## Protein content of Cre-carrying MLV-derived virus-like particles from human HEK293T producer cells

Engineered virus-like particles were made by transfecting HEK293T-derived producer cells with plasmids for the VSV-G envelope, murine leukemia virus Gag-Pol and a Gag fused to a cargo protein, here Cre recombinase. Particles released into the culture medium were collected and purified either by ultracentrifugation through a sucrose cushion or by chromatography, and the preparations were analysed together. Such particles deliver proteins into target cells without carrying a viral genome.

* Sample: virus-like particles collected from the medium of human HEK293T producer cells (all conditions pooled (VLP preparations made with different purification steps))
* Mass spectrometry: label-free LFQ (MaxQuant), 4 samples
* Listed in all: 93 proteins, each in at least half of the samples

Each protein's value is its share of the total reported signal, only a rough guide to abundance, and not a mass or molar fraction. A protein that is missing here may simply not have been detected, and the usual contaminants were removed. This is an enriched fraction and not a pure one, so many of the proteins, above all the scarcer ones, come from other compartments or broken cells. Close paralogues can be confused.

CONTROL_eVLP_MLV_Gag: 350000 ppm; CONTROL_VSV-G: 260000 ppm; CONTROL_Cre: 120000 ppm; Actin, cytoplasmic 2 (ACTG1): 14000 ppm; CD81 antigen (CD81): 12000 ppm; Heat shock cognate 71 kDa protein (HSPA8): 11000 ppm; Large ribosomal subunit protein eL27 (RPL27): 8600 ppm; Ubiquitin-ribosomal protein eS31 fusion protein (RPS27A/UBC/UBB/…): 8200 ppm, seen in 3 of 4; Large ribosomal subunit protein eL8 (RPL7A): 7900 ppm; Large ribosomal subunit protein eL18 (RPL18): 7900 ppm; Large ribosomal subunit protein uL4 (RPL4): 7900 ppm; Large ribosomal subunit protein uL30 (RPL7): 7800 ppm; Large ribosomal subunit protein eL15 (RPL15): 7500 ppm; Large ribosomal subunit protein P2 (RPLP2): 6700 ppm; Large ribosomal subunit protein eL14 (RPL14): 6400 ppm; Histone H4 (H4C1): 6200 ppm; Small ribosomal subunit protein eS8 (RPS8): 5600 ppm; Large ribosomal subunit protein uL15 (RPL27A): 5500 ppm; Large ribosomal subunit protein uL3 (RPL3): 5000 ppm; Heat shock 70 kDa protein 1A (HSPA1A/HSPA1B): 5000 ppm; Large ribosomal subunit protein eL13 (RPL13): 4900 ppm; Large ribosomal subunit protein uL2 (RPL8): 4900 ppm; Cofilin-1 (CFL1): 4900 ppm; Large ribosomal subunit protein uL13 (RPL13A): 4800 ppm; Histone H2A type 1 (H2AC20): 4700 ppm; Large ribosomal subunit protein eL6 (RPL6): 4700 ppm.
Large ribosomal subunit protein eL20 (RPL18A): 4700 ppm; Large ribosomal subunit protein eL30 (RPL30): 4500 ppm; CONTROL_eVLP_MLV_Pol: 4100 ppm, seen in 3 of 4; Elongation factor 1-alpha 1 (EEF1A1/EEF1A1P5/EEF1A2): 3900 ppm; Large ribosomal subunit protein P1 (RPLP1): 3900 ppm; Tubulin alpha-1B chain (TUBA1B/TUBA4A): 3400 ppm, seen in 3 of 4; Large ribosomal subunit protein uL22 (RPL17): 3300 ppm, seen in 3 of 4; CD59 glycoprotein (CD59): 2900 ppm, seen in 3 of 4; Small ribosomal subunit protein eS6 (RPS6): 2900 ppm; Importin subunit alpha-1 (KPNA2): 2800 ppm, seen in 3 of 4; Large ribosomal subunit protein uL11 (RPL12): 2700 ppm; Large ribosomal subunit protein uL18 (RPL5): 2500 ppm; Small ribosomal subunit protein eS1 (RPS3A): 2400 ppm, seen in 3 of 4; Large ribosomal subunit protein eL32 (RPL32): 2400 ppm, seen in 3 of 4; Large ribosomal subunit protein uL10 (RPLP0/RPLP0P6): 2400 ppm; Heterogeneous nuclear ribonucleoprotein U (HNRNPU): 2200 ppm, seen in 3 of 4; Large ribosomal subunit protein uL1 (RPL10A): 2200 ppm; Large ribosomal subunit protein eL24 (RPL24): 2100 ppm, seen in 3 of 4; Large ribosomal subunit protein eL34 (RPL34): 2100 ppm, seen in 2 of 4; Small ribosomal subunit protein uS11 (RPS14): 1900 ppm, seen in 3 of 4; Histone H3.1 (H3C1/H3-3A/H3C15/…): 1900 ppm, seen in 2 of 4; Histone H2B type 1-L (H2BC13/H2BC9/H2BC15/…): 1900 ppm, seen in 2 of 4; Polyadenylate-binding protein 1 (PABPC1/PABPC3): 1900 ppm, seen in 3 of 4; Programmed cell death 6-interacting protein (PDCD6IP): 1900 ppm, seen in 3 of 4; Amino acid transporter heavy chain SLC3A2 (SLC3A2): 1900 ppm, seen in 3 of 4; Small ribosomal subunit protein uS5 (RPS2): 1800 ppm.
Large ribosomal subunit protein uL6 (RPL9): 1700 ppm, seen in 3 of 4; Heterogeneous nuclear ribonucleoproteins C1/C2 (HNRNPC/HNRNPCL1/HNRNPCL3/…): 1700 ppm, seen in 3 of 4; Small ribosomal subunit protein uS15 (RPS13): 1600 ppm; Serine/arginine-rich splicing factor 7 (SRSF7): 1600 ppm, seen in 3 of 4; Small ribosomal subunit protein uS7 (RPS5): 1500 ppm; Small ribosomal subunit protein uS9 (RPS16): 1500 ppm, seen in 3 of 4; Ezrin (EZR): 1400 ppm, seen in 3 of 4; Splicing factor U2AF 35 kDa subunit (U2AF1/U2AF1L4): 1400 ppm, seen in 3 of 4; Small ribosomal subunit protein eS7 (RPS7): 1400 ppm, seen in 3 of 4; Large ribosomal subunit protein eL22 (RPL22): 1400 ppm, seen in 3 of 4; Calmodulin (CALM): 1300 ppm, seen in 3 of 4; Importin subunit beta-1 (KPNB1): 1300 ppm, seen in 3 of 4; Large ribosomal subunit protein eL43 (RPL37A/RPL37AP8): 1300 ppm, seen in 3 of 4; ADP-ribosylation factor 3 (ARF3/ARF1/ARF5): 1200 ppm, seen in 3 of 4; Transformer-2 protein homolog beta (TRA2B): 1200 ppm, seen in 3 of 4; Tubulin beta chain (TUBB): 1200 ppm, seen in 3 of 4; Heat shock protein HSP 90-beta (HSP90AB1/HSP90AA1): 1200 ppm; Small ribosomal subunit protein uS3 (RPS3): 1100 ppm; Poly [ADP-ribose] polymerase 1 (PARP1): 1100 ppm; Small ribosomal subunit protein eS25 (RPS25): 1100 ppm, seen in 3 of 4; Small ribosomal subunit protein uS10 (RPS20): 1100 ppm; Serine/arginine-rich splicing factor 10 (SRSF10): 1100 ppm, seen in 3 of 4; Small ribosomal subunit protein eS12 (RPS12): 1100 ppm, seen in 3 of 4; Small ribosomal subunit protein uS13 (RPS18): 1000 ppm, seen in 3 of 4; Small nuclear ribonucleoprotein Sm D1 (SNRPD1): 1000 ppm, seen in 3 of 4; Small ribosomal subunit protein eS4, X isoform (RPS4X/RPS4Y2): 1000 ppm, seen in 3 of 4.
Serine/arginine-rich splicing factor 3 (SRSF3): 900 ppm, seen in 3 of 4; Large ribosomal subunit protein eL31 (RPL31): 860 ppm, seen in 2 of 4; Large ribosomal subunit protein uL5 (RPL11): 830 ppm, seen in 3 of 4; Large ribosomal subunit protein uL24 (RPL26/RPL26L1): 780 ppm, seen in 2 of 4; CD151 antigen (CD151): 720 ppm, seen in 2 of 4; Small ribosomal subunit protein uS4 (RPS9): 710 ppm, seen in 2 of 4; Small ribosomal subunit protein uS2 (RPSA/RPSA2): 680 ppm, seen in 2 of 4; Monocarboxylate transporter 1 (SLC16A1): 630 ppm, seen in 2 of 4; Poly(rC)-binding protein 2 (PCBP2/PCBP3): 440 ppm, seen in 2 of 4; Importin subunit alpha-5 (KPNA1/KPNA6/KPNA5): 440 ppm, seen in 2 of 4; MARCKS-related protein (MARCKSL1): 420 ppm, seen in 2 of 4; Transitional endoplasmic reticulum ATPase (VCP): 400 ppm, seen in 2 of 4; Sodium/potassium-transporting ATPase subunit alpha-1 (ATP1A1/ATP1A3): 380 ppm, seen in 2 of 4; Lactadherin (MFGE8): 370 ppm, seen in 2 of 4; Insulin-like growth factor 2 mRNA-binding protein 1 (IGF2BP1): 120 ppm, seen in 2 of 4.

The viral structural protein Gag, the VSV-G envelope glycoprotein and the Cre cargo lead the list, with MLV Pol well below them, as expected from the plasmid design. Host proteins known to be taken up into budding enveloped particles and extracellular vesicles, such as the tetraspanin CD81, CD59 and the ESCRT-associated PDCD6IP (ALIX), appear alongside many ribosomal proteins and histones carried over from the producer cells.